## Caenorhabditis elegans prx-3 – PeRoXisome assembly factor

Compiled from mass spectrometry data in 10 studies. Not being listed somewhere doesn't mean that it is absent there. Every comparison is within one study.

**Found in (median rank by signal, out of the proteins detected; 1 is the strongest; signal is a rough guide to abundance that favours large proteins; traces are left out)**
  intestine — #1200 of 2100 (1 study)
  young adult — #2100 of 5200 (2 studies, 1600 to 2600)
  larva — #1700 of 3300 (1 study)
  whole organism — #2600 of 5100 (3 studies, 1900 to 2700)
  whole animal — #3100 of 5500 (2 studies, 2600 to 3600)

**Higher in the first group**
  L3 larvae (exiting dauer) vs dauer larvae, in whole daf-2(e1370) mutant Caenorhabditis elegans larvae: 3.6× (n=3)

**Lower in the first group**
  UV-B (60 mJ/cm2, 6 h) vs mock treatment, in whole L1 larvae of Caenorhabditis elegans (wild type N2): 1.7× (n=5)
  UV-B (60 mJ/cm2, 6 h) vs mock treatment, in whole L1 larvae of Caenorhabditis elegans lin-52(n771) mutants: 2× (n=5)

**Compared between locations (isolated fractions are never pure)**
  gonad vs intestine, single-worm tissue, in Caenorhabditis elegans: quantified only in intestine, 1 worm (n=6)
  gonad vs intestine, tissue pooled from five worms, in Caenorhabditis elegans: quantified only in intestine, 5 worms (n=4)
  gonad vs intestine, in Caenorhabditis elegans: quantified only in intestine (n=3)